**BOL3 BolA-like protein 3 in Saccharomyces cerevisiae**

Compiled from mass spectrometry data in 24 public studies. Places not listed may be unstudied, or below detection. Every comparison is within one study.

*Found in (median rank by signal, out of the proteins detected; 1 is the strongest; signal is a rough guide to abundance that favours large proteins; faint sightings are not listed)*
• colonies — #1200 of 2500 (1 study)
• cultured cells — #2200 of 3600 (21 studies, middle half 1800 to 2400)

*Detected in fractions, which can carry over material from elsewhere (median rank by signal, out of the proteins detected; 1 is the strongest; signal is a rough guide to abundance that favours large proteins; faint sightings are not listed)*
• cultured cells, 3,000 g pellet — #1000 of 3900 (1 study)
• cultured cells, 1,000 g pellet — #1100 of 3900 (1 study)

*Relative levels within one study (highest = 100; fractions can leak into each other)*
• fractions of cultured cells: 3,000 g pellet 100, 1,000 g pellet 74, 6,000 g pellet 25

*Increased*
• Saccharomyces cerevisiae W303-derived yeast cells; atg13 pho81 double deletion vs wild type, both under phosphate starvation: 1.6x (n=3)

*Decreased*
• soluble fraction of Saccharomyces cerevisiae cultures; 37 °C for 30 min then recovery at 25 °C vs 25 °C: 3.3x (n=3)
• Saccharomyces cerevisiae BY4741 cells; 2 h glycerol at 37°C vs glucose, wild type: 1.5x (n=4)
• mitochondria isolated from Saccharomyces cerevisiae YPH499 cells; 37 °C vs 23 °C in wild type: 1.9x (n=4)